## Contactin associated protein 1 (CNTNAP1) in Gallus gallus

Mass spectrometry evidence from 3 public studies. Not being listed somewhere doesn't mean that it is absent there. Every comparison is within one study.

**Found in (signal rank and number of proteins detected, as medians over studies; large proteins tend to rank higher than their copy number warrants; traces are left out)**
* DT40 cells  no. 1400 of 4100 (1 study)
* brain  no. 1900 of 6300 (1 study)

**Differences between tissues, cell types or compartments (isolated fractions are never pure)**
* Gallus gallus embryo cells; migrasomes (collagen) vs cell body: 2x higher (n=3)
* Gallus gallus embryo cells; migrasomes (trypsin) vs cell body: 2x higher (n=2)